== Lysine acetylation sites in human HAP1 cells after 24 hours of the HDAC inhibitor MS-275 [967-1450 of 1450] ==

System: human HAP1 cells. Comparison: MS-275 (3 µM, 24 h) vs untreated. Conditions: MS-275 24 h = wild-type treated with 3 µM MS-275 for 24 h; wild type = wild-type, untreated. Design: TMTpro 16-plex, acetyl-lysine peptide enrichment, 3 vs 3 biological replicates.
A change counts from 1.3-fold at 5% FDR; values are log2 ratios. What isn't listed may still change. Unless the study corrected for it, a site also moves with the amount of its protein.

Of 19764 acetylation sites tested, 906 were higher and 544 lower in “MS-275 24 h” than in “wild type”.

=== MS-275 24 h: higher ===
ZNF280C K723 [Q8ND82]: +0.6, 3/3 agree
TPP2 K883 [P29144]: +0.6, 2/2 agree
TMSB4X K26 [P62328]: +0.6, 3/3 agree
EHMT2 K200 [Q96KQ7]: +0.6, 2/2 agree
BAZ2B K2056 [Q9UIF8]: +0.6, 3/3 agree
COBL K650 [O75128]: +0.6, 2/2 agree
PPP1R10 K155 [Q96QC0]: +0.6, 3/3 agree
TES K193 [Q9UGI8]: +0.6, 3/3 agree
ASNS K385 [P08243]: +0.6, 3/3 agree
ZNHIT1 K66 [O43257]: +0.6, 3/3 agree
TCOF1 K1064 [Q13428]: +0.6, 3/3 agree
B4GALNT1 K524 [Q00973]: +0.6, 3/3 agree
GPAT3 K293 [Q53EU6]: +0.6, 2/2 agree
PDCD11 K219 [Q14690]: +0.6, 2/2 agree
HSPA5 K446 [P11021]: +0.6, 2/2 agree
SYNE2 K4757 [Q8WXH0]: +0.6, 2/2 agree
PRKDC K2908 [P78527]: +0.6, 3/3 agree
HLTF K112 [Q14527]: +0.6, 2/2 agree
ODR4 K306 [Q5SWX8]: +0.6, 2/2 agree
MCM3 K556 [P25205]: +0.6, 3/3 agree
UTP6 K192 [Q9NYH9]: +0.6, 3/3 agree
ATP1A3 K44 [P13637]: +0.6, 3/3 agree
MYO6 K564 [Q9UM54]: +0.6, 3/3 agree
LIMCH1 K867 [Q9UPQ0]: +0.6, 3/3 agree
IPO9 K876 [Q96P70]: +0.6, 2/2 agree
ATP11C K135 [Q8NB49]: +0.6, 2/2 agree
ATP6V1H K176 [Q9UI12]: +0.6, 2/2 agree
H1-4 K127 [P10412]: +0.6, 3/3 agree
NOP2 K624 [P46087]: +0.6, 3/3 agree
MYEF2 K265 [Q9P2K5]: +0.6, 2/2 agree
BRCA2 K601 [P51587]: +0.6, 3/3 agree
SCHIP1 K483 [P0DPB3]: +0.6, 2/2 agree
PCNP K70 [Q8WW12]: +0.6, 2/2 agree
CCDC117 K68 [Q8IWD4]: +0.6, 2/2 agree
SMARCC2 K584 [Q8TAQ2]: +0.5, 3/3 agree
HEBP1 K40 [Q9NRV9]: +0.5, 3/3 agree
RNF216 K425 [Q9NWF9]: +0.5, 3/3 agree
MIA3 K1514 [Q5JRA6]: +0.5, 2/2 agree
ARX K84 [Q96QS3]: +0.5, 3/3 agree
BMAL2 K304 [Q8WYA1]: +0.5, 2/2 agree
NES K74 [P48681]: +0.5, 3/3 agree
PARP1 K518 [P09874]: +0.5, 3/3 agree
MINPP1 K354 [Q9UNW1]: +0.5, 2/2 agree
TOX3 K239 [O15405]: +0.5, 3/3 agree
MKI67 K3243 [P46013]: +0.5, 3/3 agree
STXBP3 K76 [O00186]: +0.5, 2/2 agree
SLC25A1 K255 [P53007]: +0.5, 3/3 agree
ANLN K482 [Q9NQW6]: +0.5, 2/2 agree
PGRMC2 K193 [O15173]: +0.5, 3/3 agree
SUPT16H K216 [Q9Y5B9]: +0.5, 3/3 agree
MAPRE2 K156 [Q15555]: +0.5, 3/3 agree
HELZ K1293 [P42694]: +0.5, 2/2 agree
HDGFL2 K560 [Q7Z4V5]: +0.5, 3/3 agree
RSL1D1 K373 [O76021]: +0.5, 3/3 agree
DNAJC1 K355 [Q96KC8]: +0.5, 3/3 agree
ALDH18A1 K643 [P54886]: +0.5, 3/3 agree
TLN1 K89 [Q9Y490]: +0.5, 2/2 agree
MED17 K356 [Q9NVC6]: +0.5, 3/3 agree
JADE3 K735 [Q92613]: +0.5, 3/3 agree
CRABP2 K87 [P29373]: +0.5, 3/3 agree
ATAD2 K47 [Q6PL18]: +0.5, 3/3 agree
CSRP2 K161 [Q16527]: +0.5, 2/2 agree
MACF1 K1737 [Q9UPN3-2]: +0.5, 2/2 agree
BCHE K595 [P06276]: +0.5, 3/3 agree
NCOR1 K852 [O75376]: +0.5, 3/3 agree
SMARCC1 K61 [Q92922]: +0.5, 2/2 agree
MPHOSPH10 K609 [O00566]: +0.5, 2/2 agree
ANLN K331 [Q9NQW6]: +0.5, 3/3 agree
TCOF1 K586 [Q13428]: +0.5, 2/2 agree
CHAF1B K494 [Q13112]: +0.5, 2/2 agree
MBTD1 K574 [Q05BQ5]: +0.5, 3/3 agree
EPPK1 K953 [P58107]: +0.5, 2/2 agree
PUS7 K34 [Q96PZ0]: +0.5, 2/2 agree
MKI67 K1731 [P46013]: +0.5, 2/2 agree
UBE2E2 K52 [Q96LR5]: +0.5, 3/3 agree
POLR1D K44 [P0DPB5]: +0.5, 2/2 agree
ESF1 K736 [Q9H501]: +0.5, 2/2 agree
HMGN4 K11 [O00479]: +0.5, 2/2 agree
ZSCAN21 K260 [Q9Y5A6]: +0.5, 2/2 agree
KIF20B K847 [Q96Q89]: +0.5, 3/3 agree
BRD2 K325 [P25440]: +0.5, 2/2 agree
NOLC1 K505 [Q14978]: +0.5, 3/3 agree
ACSL4 K117 [O60488]: +0.5, 3/3 agree
EIF4B K223 [P23588]: +0.5, 3/3 agree
CPT1A K634 [P50416]: +0.5, 3/3 agree
CCNYL1 K332 [Q8N7R7]: +0.5, 2/2 agree
MYBBP1A K1167 [Q9BQG0]: +0.5, 2/2 agree
SMARCC2 K590 [Q8TAQ2]: +0.5, 2/2 agree
DYNC1H1 K2033 [Q14204]: +0.5, 2/2 agree
UTP3 K12 [Q9NQZ2]: +0.5, 2/2 agree
MAX K89 [P61244]: +0.5, 3/3 agree
ALKBH5 K321 [Q6P6C2]: +0.5, 3/3 agree
TES K24 [Q9UGI8]: +0.5, 2/2 agree
PDIA5 K460 [Q14554]: +0.5, 3/3 agree
TIGD1 K582 [Q96MW7]: +0.5, 3/3 agree
ERMP1 K572 [Q7Z2K6]: +0.5, 2/2 agree
SPTAN1 K335 [Q13813]: +0.5, 3/3 agree
KRT8 K11 [P05787]: +0.5, 3/3 agree
KRT8 K8 [P05787]: +0.5, 3/3 agree
QARS1 K421 [P47897]: +0.5, 3/3 agree
IGF1R K696 [P08069]: +0.5, 2/2 agree
THOC2 K1392 [Q8NI27]: +0.5, 2/2 agree
STOML2 K250 [Q9UJZ1]: +0.5, 3/3 agree
NOC3L K123 [Q8WTT2]: +0.5, 3/3 agree
HSPA5 K113 [P11021]: +0.5, 3/3 agree
FYTTD1 K268 [Q96QD9]: +0.5, 3/3 agree
POU3F2 K347 [P20265]: +0.5, 3/3 agree
C8orf33 K69 [Q9H7E9]: +0.5, 3/3 agree
TOP1 K150 [P11387]: +0.5, 3/3 agree
ZNF618 K322 [Q5T7W0]: +0.5, 3/3 agree
TLE3 K309 [Q04726]: +0.5, 3/3 agree
KRI1 K475 [Q8N9T8]: +0.5, 3/3 agree
HEXB K161 [P07686]: +0.5, 2/2 agree
SIPA1L1 K840 [O43166]: +0.5, 2/2 agree
ESRRG K231 [P62508]: +0.5, 2/2 agree
RBM6 K840 [P78332]: +0.5, 2/2 agree
DDX3X K491 [O00571]: +0.5, 2/2 agree
WDR45B K278 [Q5MNZ6]: +0.5, 2/2 agree
USP34 K3353 [Q70CQ2]: +0.5, 2/2 agree
ZNF280C K675 [Q8ND82]: +0.5, 2/2 agree
AKAP13 K2368 [Q12802]: +0.5, 2/2 agree
ANXA1 K97 [P04083]: +0.5, 3/3 agree
XRCC1 K169 [P18887]: +0.5, 3/3 agree
SSB K360 [P05455]: +0.5, 3/3 agree
ITPK1 K17 [Q13572]: +0.5, 3/3 agree
FKBP4 K213 [Q02790]: +0.5, 3/3 agree
NT5DC3 K355 [Q86UY8]: +0.5, 2/2 agree
HSPA5 K163 [P11021]: +0.5, 3/3 agree
NOP9 K20 [Q86U38]: +0.5, 2/2 agree
RRP15 K17 [Q9Y3B9]: +0.5, 2/2 agree
TXNRD1 K186 [Q16881]: +0.5, 3/3 agree
RRBP1 K598 [Q9P2E9]: +0.5, 3/3 agree
PUM1 K794 [Q14671]: +0.5, 2/2 agree
TMOD3 K230 [Q9NYL9]: +0.5, 3/3 agree
RTN3 K386 [O95197]: +0.5, 2/2 agree
HMGA2 K74 [P52926]: +0.5, 3/3 agree
ATRX K1127 [P46100]: +0.5, 3/3 agree
SRSF4 K387 [Q08170]: +0.5, 2/2 agree
MACF1 K2145 [Q9UPN3-2]: +0.5, 3/3 agree
PRRC2B K528 [Q5JSZ5]: +0.5, 3/3 agree
MRE11 K360 [P49959]: +0.5, 2/2 agree
PUM3 K388 [Q15397]: +0.5, 2/2 agree
IDH1 K236 [O75874]: +0.5, 3/3 agree
MITF K128 [O75030]: +0.5, 3/3 agree
WDR82 K84 [Q6UXN9]: +0.5, 3/3 agree
COTL1 K7 [Q14019]: +0.5, 3/3 agree
TCOF1 K400 [Q13428]: +0.5, 3/3 agree
NUFIP1 K277 [Q9UHK0]: +0.5, 3/3 agree
HNRNPA3 K4 [P51991]: +0.5, 3/3 agree
MBD3 K90 [O95983]: +0.5, 3/3 agree
TOP2A K96 [P11388]: +0.5, 2/2 agree
MYO10 K189 [Q9HD67]: +0.5, 2/2 agree
ZNF292 K2537 [O60281]: +0.5, 3/3 agree
MDC1 K812 [Q14676]: +0.5, 3/3 agree
PBRM1 K1266 [Q86U86]: +0.5, 2/2 agree
ANXA1 K239 [P04083]: +0.5, 3/3 agree
KHDRBS3 K152 [O75525]: +0.5, 3/3 agree
FLYWCH1 K442 [Q4VC44]: +0.5, 2/2 agree
REEP4 K90 [Q9H6H4]: +0.5, 2/2 agree
SOBP K756 [A7XYQ1]: +0.5, 3/3 agree
ASMTL K104 [O95671]: +0.5, 2/2 agree
RAI1 K77 [Q7Z5J4]: +0.5, 3/3 agree
RPN2 K627 [P04844]: +0.5, 3/3 agree
ZNF609 K749 [O15014]: +0.5, 3/3 agree
MORC3 K231 [Q14149]: +0.5, 3/3 agree
SRSF6 K143 [Q13247]: +0.5, 2/2 agree
RPL5 K276 [P46777]: +0.5, 3/3 agree
RFC1 K318 [P35251]: +0.5, 3/3 agree
IGF1R K709 [P08069]: +0.5, 2/2 agree
RBM34 K104 [P42696]: +0.5, 3/3 agree
GNAI1 K132 [P63096]: +0.5, 2/2 agree
GDAP1 K188 [Q8TB36]: +0.5, 2/2 agree
CAMKV K48 [Q8NCB2]: +0.5, 2/2 agree
CHAMP1 K766 [Q96JM3]: +0.5, 2/2 agree
ELMOD2 K81 [Q8IZ81]: +0.5, 3/3 agree
RBP1 K93 [P09455]: +0.5, 2/2 agree
RAD51C K72 [O43502]: +0.5, 2/2 agree
ASMTL K306 [O95671]: +0.5, 2/2 agree
SDCBP K124 [O00560]: +0.5, 2/2 agree
CERS6 K125 [Q6ZMG9]: +0.5, 3/3 agree
TBC1D4 K525 [O60343]: +0.5, 3/3 agree
BRMS1L K134 [Q5PSV4]: +0.5, 3/3 agree
BPTF K1358 [Q12830]: +0.5, 3/3 agree
MSMO1 K167 [Q15800]: +0.5, 3/3 agree
NCOR2 K959 [Q9Y618]: +0.5, 3/3 agree
KIF13B K648 [Q9NQT8]: +0.5, 3/3 agree
KIF1B K1773 [O60333]: +0.5, 3/3 agree
SSB K328 [P05455]: +0.5, 3/3 agree
TXLNA K364 [P40222]: +0.5, 2/2 agree
NAA25 K48 [Q14CX7]: +0.5, 3/3 agree
HNRNPA2B1 K59 [P22626]: +0.5, 3/3 agree
RRP1 K326 [P56182]: +0.5, 2/2 agree
MYO6 K646 [Q9UM54]: +0.5, 2/2 agree
CYCS K14 [P99999]: +0.5, 3/3 agree
BRD3 K683 [Q15059]: +0.5, 3/3 agree
BAG3 K149 [O95817]: +0.5, 3/3 agree
NARS2 K111 [Q96I59]: +0.5, 3/3 agree
GK K153 [P32189]: +0.5, 2/2 agree
ASNS K168 [P08243]: +0.5, 2/2 agree
GANAB K39 [Q14697]: +0.5, 3/3 agree
MSL1 K405 [Q68DK7]: +0.5, 2/2 agree
EPS8 K336 [Q12929]: +0.5, 2/2 agree
RIF1 K518 [Q5UIP0]: +0.5, 3/3 agree
PDLIM5 K415 [Q96HC4]: +0.5, 3/3 agree
RRAGA K230 [Q7L523]: +0.5, 3/3 agree
HP1BP3 K517 [Q5SSJ5]: +0.5, 2/2 agree
TLE4 K89 [Q04727]: +0.5, 3/3 agree
H1-10 K143 [Q92522]: +0.5, 2/2 agree
NSD2 K198 [O96028]: +0.5, 3/3 agree
LIN9 K99 [Q5TKA1]: +0.5, 2/2 agree
RETSAT K337 [Q6NUM9]: +0.5, 3/3 agree
IRF2BP1 K306 [Q8IU81]: +0.5, 3/3 agree
KIF11 K875 [P52732]: +0.5, 3/3 agree
PCM1 K1092 [Q15154]: +0.5, 3/3 agree
SKIL K612 [P12757]: +0.5, 3/3 agree
IFT52 K122 [Q9Y366]: +0.5, 2/2 agree
BRD4 K694 [O60885]: +0.5, 3/3 agree
COTL1 K98 [Q14019]: +0.5, 3/3 agree
AP3D1 K820 [O14617]: +0.5, 3/3 agree
KMT2C K2009 [Q8NEZ4]: +0.5, 3/3 agree
PSMC3 K211 [P17980]: +0.5, 3/3 agree
NOLC1 K396 [Q14978]: +0.5, 3/3 agree
DEK K278 [P35659]: +0.5, 2/2 agree
HSPA4L K573 [O95757]: +0.5, 3/3 agree
FNBP1L K225 [Q5T0N5]: +0.5, 2/2 agree
AHSA1 K194 [O95433]: +0.5, 3/3 agree
BASP1 K18 [P80723]: +0.5, 3/3 agree
NCOA6 K2009 [Q14686]: +0.5, 3/3 agree
ACSL4 K498 [O60488]: +0.5, 3/3 agree
SLC4A1AP K703 [Q9BWU0]: +0.5, 3/3 agree
ARHGEF10 K619 [O15013]: +0.4, 3/3 agree
BASP1 K57 [P80723]: +0.4, 3/3 agree
INTS4 K26 [Q96HW7]: +0.4, 3/3 agree
POMP K53 [Q9Y244]: +0.4, 2/2 agree
ELAVL2 K352 [Q12926]: +0.4, 2/2 agree
VCL K992 [P18206]: +0.4, 3/3 agree
SLX4 K109 [Q8IY92]: +0.4, 3/3 agree
AURKB K110 [Q96GD4]: +0.4, 3/3 agree
NRIP1 K491 [P48552]: +0.4, 2/2 agree
SRSF10 K218 [O75494]: +0.4, 3/3 agree
ARCN1 K224 [P48444]: +0.4, 3/3 agree
DDX55 K228 [Q8NHQ9]: +0.4, 3/3 agree
FMNL2 K297 [Q96PY5]: +0.4, 3/3 agree
ZNF280C K620 [Q8ND82]: +0.4, 3/3 agree
HEBP1 K64 [Q9NRV9]: +0.4, 3/3 agree
PDIA4 K616 [P13667]: +0.4, 3/3 agree
LIMA1 K174 [Q9UHB6]: +0.4, 3/3 agree
SMARCC1 K608 [Q92922]: +0.4, 3/3 agree
RPS2 K183 [P15880]: +0.4, 3/3 agree
GATAD2A K93 [Q86YP4]: +0.4, 2/2 agree
CRABP2 K99 [P29373]: +0.4, 3/3 agree
USP3 K145 [Q9Y6I4]: +0.4, 2/2 agree
ZNF516 K60 [Q92618]: +0.4, 2/2 agree
ANLN K706 [Q9NQW6]: +0.4, 3/3 agree
SSB K383 [P05455]: +0.4, 3/3 agree
AKAP12 K1087 [Q02952]: +0.4, 2/2 agree
DDX42 K61 [Q86XP3]: +0.4, 3/3 agree
FXR1 K325 [P51114]: +0.4, 2/2 agree
CLGN K114 [O14967]: +0.4, 2/2 agree
SNCA K96 [P37840]: +0.4, 3/3 agree
SPTAN1 K1023 [Q13813]: +0.4, 2/2 agree
MAPRE2 K225 [Q15555]: +0.4, 3/3 agree
NFKB2 K252 [Q00653]: +0.4, 3/3 agree
AQR K576 [O60306]: +0.4, 3/3 agree
NUP153 K702 [P49790]: +0.4, 2/2 agree
GPRIN1 K660 [Q7Z2K8]: +0.4, 3/3 agree
PRR12 K1068 [Q9ULL5]: +0.4, 2/2 agree
MT1X K43 [P80297]: +0.4, 3/3 agree
BZW2 K389 [Q9Y6E2]: +0.4, 3/3 agree
NES K808 [P48681]: +0.4, 3/3 agree
PMS1 K522 [P54277]: +0.4, 2/2 agree
MDN1 K2905 [Q9NU22]: +0.4, 2/2 agree
SRRM2 K2602 [Q9UQ35]: +0.4, 3/3 agree
NUP188 K720 [Q5SRE5]: +0.4, 2/2 agree
PPP2R5D K82 [Q14738]: +0.4, 2/2 agree
TOP1 K172 [P11387]: +0.4, 3/3 agree
CENPE K2617 [Q02224]: +0.4, 2/2 agree
TMT1A K219 [Q9H8H3]: +0.4, 2/2 agree
FBXO3 K71 [Q9UK99]: +0.4, 2/2 agree
PRDM2 K879 [Q13029]: +0.4, 3/3 agree
AGPS K476 [O00116]: +0.4, 2/2 agree
MT2A K51 [P02795]: +0.4, 3/3 agree
POU5F1 K128 [Q01860]: +0.4, 3/3 agree
EIF2S1 K61 [P05198]: +0.4, 3/3 agree
KMT2C K3847 [Q8NEZ4]: +0.4, 2/2 agree
CHST12 K179 [Q9NRB3]: +0.4, 2/2 agree
TOP2A K1422 [P11388]: +0.4, 3/3 agree
MDC1 K1016 [Q14676]: +0.4, 3/3 agree
OAT K77 [P04181]: +0.4, 3/3 agree
HSPA5 K553 [P11021]: +0.4, 3/3 agree
APIP K90 [Q96GX9]: +0.4, 3/3 agree
ACSL3 K363 [O95573]: +0.4, 2/2 agree
NOP2 K76 [P46087]: +0.4, 3/3 agree
AKAP13 K2099 [Q12802]: +0.4, 3/3 agree
CHAMP1 K617 [Q96JM3]: +0.4, 3/3 agree
CHD4 K884 [Q14839]: +0.4, 3/3 agree
RNF138 K81 [Q8WVD3]: +0.4, 2/2 agree
ATP1B3 K259 [P54709]: +0.4, 3/3 agree
ANXA1 K287 [P04083]: +0.4, 3/3 agree
ZNF706 K7 [Q9Y5V0]: +0.4, 3/3 agree
ABLIM1 K101 [O14639]: +0.4, 2/2 agree
CBX3 K10 [Q13185]: +0.4, 3/3 agree
HSPA4 K568 [P34932]: +0.4, 3/3 agree
ZNF652 K184 [Q9Y2D9]: +0.4, 3/3 agree
KNSTRN K192 [Q9Y448]: +0.4, 2/2 agree
DNAJC3 K117 [Q13217]: +0.4, 3/3 agree
POLR1A K664 [O95602]: +0.4, 3/3 agree
ZNF503 K209 [Q96F45]: +0.4, 3/3 agree
SAFB2 K83 [Q14151]: +0.4, 3/3 agree
RSF1 K381 [Q96T23]: +0.4, 2/2 agree
FAM3C K67 [Q92520]: +0.4, 3/3 agree
POLA1 K1272 [P09884]: +0.4, 3/3 agree
HSPA5 K617 [P11021]: +0.4, 3/3 agree
TLE3 K316 [Q04726]: +0.4, 3/3 agree
FANCM K813 [Q8IYD8]: +0.4, 2/2 agree
LTA4H K573 [P09960]: +0.4, 3/3 agree
CMTR1 K123 [Q8N1G2]: +0.4, 3/3 agree
SHTN1 K568 [A0MZ66]: +0.4, 2/2 agree
CBFA2T2 K258 [O43439]: +0.4, 3/3 agree
LTA4H K414 [P09960]: +0.4, 3/3 agree
CHMP2B K37 [Q9UQN3]: +0.4, 2/2 agree
HMMR K657 [O75330]: +0.4, 2/2 agree
DCAF4 K360 [Q8WV16]: +0.4, 3/3 agree
DCAF1 K265 [Q9Y4B6]: +0.4, 3/3 agree
HERC1 K3423 [Q15751]: +0.4, 2/2 agree
NFXL1 K400 [Q6ZNB6]: +0.4, 2/2 agree
TK1 K164 [P04183]: +0.4, 2/2 agree
KRT8 K130 [P05787]: +0.4, 3/3 agree
NUP37 K186 [Q8NFH4]: +0.4, 2/2 agree
PAWR K136 [Q96IZ0]: +0.4, 3/3 agree
PLEC K3053 [Q15149]: +0.4, 2/2 agree
BPTF K2368 [Q12830]: +0.4, 2/2 agree
UGGT2 K5 [Q9NYU1]: +0.4, 3/3 agree
MTAP K32 [Q13126]: +0.4, 2/2 agree
AFF1 K603 [P51825]: +0.4, 3/3 agree
FAM200C K106 [Q8IZ13]: +0.4, 3/3 agree
LIMA1 K302 [Q9UHB6]: +0.4, 2/2 agree
ATG3 K183 [Q9NT62]: +0.4, 2/2 agree
MEX3B K549 [Q6ZN04]: +0.4, 3/3 agree
SUZ12 K5 [Q15022]: +0.4, 3/3 agree
MORF4L1 K135 [Q9UBU8]: +0.4, 2/2 agree
NCOR2 K1469 [Q9Y618]: +0.4, 3/3 agree
CDK13 K556 [Q14004]: +0.4, 3/3 agree
GFPT2 K232 [O94808]: +0.4, 2/2 agree
KMT2D K2086 [O14686]: +0.4, 3/3 agree
HELLS K749 [Q9NRZ9]: +0.4, 3/3 agree
CYB5R3 K115 [P00387]: +0.4, 3/3 agree
CSRP2 K168 [Q16527]: +0.4, 2/2 agree
ANLN K717 [Q9NQW6]: +0.4, 3/3 agree
ACSL3 K521 [O95573]: +0.4, 2/2 agree
GAK K1278 [O14976]: +0.4, 3/3 agree
SRR K221 [Q9GZT4]: +0.4, 3/3 agree
NOP16 K138 [Q9Y3C1]: +0.4, 2/2 agree
VCL K71 [P18206]: +0.4, 3/3 agree
CSRP2 K131 [Q16527]: +0.4, 3/3 agree
ZNHIT6 K183 [Q9NWK9]: +0.4, 2/2 agree
MDC1 K472 [Q14676]: +0.4, 3/3 agree
HSPA5 K268 [P11021]: +0.4, 3/3 agree
HSP90B1 K319 [P14625]: +0.4, 3/3 agree
PICALM K28 [Q13492]: +0.4, 3/3 agree
PRPF38B K101 [Q5VTL8]: +0.4, 3/3 agree
PDIA4 K294 [P13667]: +0.4, 3/3 agree
PSMA7 K52 [O14818]: +0.4, 3/3 agree
ZNF618 K851 [Q5T7W0]: +0.4, 3/3 agree
ATP1B3 K251 [P54709]: +0.4, 2/2 agree
MAPT K628 [P10636]: +0.4, 3/3 agree
RNF13 K282 [O43567]: +0.4, 3/3 agree
VCL K216 [P18206]: +0.4, 2/2 agree
XPO4 K130 [Q9C0E2]: +0.4, 2/2 agree
STRAP K164 [Q9Y3F4]: +0.4, 3/3 agree
STX7 K24 [O15400]: +0.4, 3/3 agree
MRPS23 K26 [Q9Y3D9]: +0.4, 2/2 agree
PDIA4 K218 [P13667]: +0.4, 3/3 agree
LMAN1 K507 [P49257]: +0.4, 2/2 agree
SDCBP K109 [O00560]: +0.4, 3/3 agree
PSAP K37 [P07602]: +0.4, 2/2 agree
FLNB K847 [O75369]: +0.4, 2/2 agree
KLC3 K323 [Q6P597]: +0.4, 2/2 agree
KIF5C K803 [O60282]: +0.4, 2/2 agree
DNM2 K535 [P50570]: +0.4, 3/3 agree
MFN1 K153 [Q8IWA4]: +0.4, 2/2 agree
RAD54B K171 [Q9Y620]: +0.4, 3/3 agree
LRPPRC K941 [P42704]: +0.4, 3/3 agree
GTPBP4 K52 [Q9BZE4]: +0.4, 2/2 agree
EIF3M K363 [Q7L2H7]: +0.4, 2/2 agree
SEC24D K991 [O94855]: +0.4, 2/2 agree
CUL4B K190 [Q13620]: +0.4, 3/3 agree
SIRT6 K170 [Q8N6T7]: +0.4, 3/3 agree
SLFN11 K153 [Q7Z7L1]: +0.4, 3/3 agree
PDIA4 K256 [P13667]: +0.4, 3/3 agree
PHF6 K112 [Q8IWS0]: +0.4, 3/3 agree
GRHL1 K453 [Q9NZI5]: +0.4, 3/3 agree
HSP90B1 K603 [P14625]: +0.4, 3/3 agree
GDAP1 K195 [Q8TB36]: +0.4, 3/3 agree
EPB41L2 K447 [O43491]: +0.4, 3/3 agree
ACSL4 K354 [O60488]: +0.4, 3/3 agree
HMMR K300 [O75330]: +0.4, 3/3 agree
TXNRD1 K396 [Q16881]: +0.4, 3/3 agree
BCORL1 K1464 [Q5H9F3]: +0.4, 2/2 agree
PPM1G K539 [O15355]: +0.4, 3/3 agree
SUPT6H K29 [Q7KZ85]: +0.4, 3/3 agree
MED16 K420 [Q9Y2X0]: +0.4, 3/3 agree
TRMT10C K276 [Q7L0Y3]: +0.4, 2/2 agree
PDIA4 K637 [P13667]: +0.4, 2/2 agree
TOPBP1 K1513 [Q92547]: +0.4, 2/2 agree
BPHL K257 [Q86WA6]: +0.4, 3/3 agree
RPL24 K131 [P83731]: +0.4, 2/2 agree
PDIA4 K485 [P13667]: +0.4, 3/3 agree
TXNRD1 K462 [Q16881]: +0.4, 3/3 agree
NCL K228 [P19338]: +0.4, 3/3 agree
PBK K65 [Q96KB5]: +0.4, 3/3 agree
TRAP1 K95 [Q12931]: +0.4, 3/3 agree
MORC2 K273 [Q9Y6X9]: +0.4, 2/2 agree
SUB1 K35 [P53999]: +0.4, 3/3 agree
FKBP5 K58 [Q13451]: +0.4, 2/2 agree
LRPPRC K453 [P42704]: +0.4, 2/2 agree
PDIA4 K611 [P13667]: +0.4, 3/3 agree
FAM3C K201 [Q92520]: +0.4, 3/3 agree
GRSF1 K337 [Q12849]: +0.4, 3/3 agree
NOLC1 K604 [Q14978]: +0.4, 3/3 agree
HACD3 K98 [Q9P035]: +0.4, 2/2 agree
HEBP1 K118 [Q9NRV9]: +0.4, 3/3 agree
EMC1 K776 [Q8N766]: +0.4, 2/2 agree

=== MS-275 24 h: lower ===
ARID2 K1241 [Q68CP9]: -0.4, 3/3 agree
CDC37 K78 [Q16543]: -0.4, 3/3 agree
ARMC6 K122 [Q6NXE6]: -0.4, 3/3 agree
RFX7 K1059 [Q2KHR2]: -0.4, 3/3 agree
KIAA1143 K36 [Q96AT1]: -0.4, 3/3 agree
NUMA1 K373 [Q14980]: -0.4, 3/3 agree
KMT2B K959 [Q9UMN6]: -0.4, 3/3 agree
MTHFS K39 [P49914]: -0.4, 3/3 agree
TLK2 K509 [Q86UE8]: -0.4, 3/3 agree
LIG3 K907 [P49916]: -0.4, 2/2 agree
DYRK1A K130 [Q13627]: -0.4, 3/3 agree
AHNAK K537 [Q09666]: -0.4, 2/2 agree
HDGF K11 [P51858]: -0.4, 3/3 agree
FAM21C K402 [A0A0A0MR88]: -0.4, 3/3 agree
HDGF K19 [P51858]: -0.4, 2/2 agree
NCOA6 K1281 [Q14686]: -0.4, 3/3 agree
SERPINH1 K151 [P50454]: -0.4, 3/3 agree
SNRPA K122 [P09012]: -0.4, 3/3 agree
ZNF281 K792 [Q9Y2X9]: -0.4, 3/3 agree
ARID1A K1612 [O14497]: -0.4, 3/3 agree
MAGED1 K523 [Q9Y5V3]: -0.4, 3/3 agree
PPP4R2 K246 [Q9NY27]: -0.4, 3/3 agree
NIPBL K697 [Q6KC79]: -0.4, 2/2 agree
CPSF7 K397 [Q8N684]: -0.4, 2/2 agree
ZMYM3 K447 [Q14202]: -0.4, 3/3 agree
SMARCA4 K1024 [P51532]: -0.4, 3/3 agree
UBTF K61 [P17480]: -0.4, 2/2 agree
RBM22 K315 [Q9NW64]: -0.4, 3/3 agree
DBF4 K140 [Q9UBU7]: -0.4, 3/3 agree
SPAG5 K41 [Q96R06]: -0.4, 3/3 agree
DIDO1 K1374 [Q9BTC0]: -0.4, 3/3 agree
ARID1A K1804 [O14497]: -0.4, 3/3 agree
HNRNPU K213 [Q00839]: -0.4, 3/3 agree
NSD3 K554 [Q9BZ95]: -0.4, 3/3 agree
ANKRD11 K33 [Q6UB99]: -0.4, 3/3 agree
MAGED1 K182 [Q9Y5V3]: -0.4, 3/3 agree
SPTY2D1 K582 [Q68D10]: -0.4, 3/3 agree
ZNF740 K25 [Q8NDX6]: -0.4, 3/3 agree
SMARCC1 K792 [Q92922]: -0.4, 3/3 agree
WDR33 K46 [Q9C0J8]: -0.4, 3/3 agree
JPT2 K142 [Q9H910]: -0.4, 3/3 agree
HSPA1A K497 [P0DMV8]: -0.4, 3/3 agree
CENPF K1334 [P49454]: -0.4, 2/2 agree
ATN1 K641 [P54259]: -0.4, 3/3 agree
TCOF1 K1078 [Q13428]: -0.4, 2/2 agree
BCAR2 K1074 [Q05GC8]: -0.4, 3/3 agree
ZC3H7A K186 [Q8IWR0]: -0.4, 3/3 agree
THG1L K263 [Q9NWX6]: -0.4, 3/3 agree
CHAMP1 K198 [Q96JM3]: -0.4, 3/3 agree
SH3PXD2B K139 [A1X283]: -0.4, 2/2 agree
SERPINH1 K35 [P50454]: -0.4, 3/3 agree
ARID1A K250 [O14497]: -0.4, 3/3 agree
HMGB3 K165 [O15347]: -0.4, 3/3 agree
KIF15 K583 [Q9NS87]: -0.4, 2/2 agree
TIMM44 K249 [O43615]: -0.4, 2/2 agree
TRIP12 K158 [Q14669]: -0.4, 3/3 agree
BOD1L1 K321 [Q8NFC6]: -0.4, 2/2 agree
RABL3 K195 [Q5HYI8]: -0.4, 2/2 agree
LMNB1 K123 [P20700]: -0.4, 3/3 agree
TCOF1 K155 [Q13428]: -0.4, 3/3 agree
NSMCE2 K125 [Q96MF7]: -0.4, 3/3 agree